## Rpn8 (26S proteasome non-ATPase regulatory subunit 7) in Drosophila melanogaster

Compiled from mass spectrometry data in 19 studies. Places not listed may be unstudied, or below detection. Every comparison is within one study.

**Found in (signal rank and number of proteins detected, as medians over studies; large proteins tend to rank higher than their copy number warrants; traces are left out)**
S2R+ cells  no. 270 of 4200 (1 study)
preblastoderm embryo extract  no. 220 of 2500 (1 study)
testis  no. 390 of 5700 (1 study)
prepupa  no. 450 of 6900 (1 study)
embryo  no. 240 of 1600 (1 study)
S2 cells  no. 350 of 1400 (1 study)
S2 cells (Drosophila melanogaster with Cricket paralysis virus)  no. 360 of 1400 (1 study)
head  no. 750 of 5300 (3 studies, 670 to 1100)
flight muscle  no. 550 of 2200 (1 study)
midgut  no. 650 of 1900 (2 studies, 600 to 700)
larva  no. 1100 of 5100 (2 studies, 920 to 1300)
whole body  no. 1100 of 4300 (2 studies, 960 to 1300)
male accessory gland  no. 940 of 1500 (1 study)
female reproductive tract  no. 1000 of 1700 (1 study)

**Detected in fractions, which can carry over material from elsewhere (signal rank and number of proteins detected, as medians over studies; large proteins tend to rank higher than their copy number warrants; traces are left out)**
L2-4 cells, cytoplasm  no. 320 of 3300 (1 study)
L2-4 cells, membranes  no. 430 of 3900 (1 study)
L2-4 cells, soluble nuclear extract  no. 530 of 3800 (1 study)
brain, mitochondria  no. 450 of 2000 (1 study)
L2-4 cells, chromatin  no. 640 of 3400 (1 study)

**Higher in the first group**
salm knockdown vs wild type — indirect flight muscles of adult Drosophila melanogaster — 1.7-fold (n=2)

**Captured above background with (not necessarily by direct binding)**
anti-dCoREST pull-down vs IgG control — anti-dCoREST pull-downs from nuclear extracts of Drosophila melanogaster S2 cells — 2.4-fold (n=4)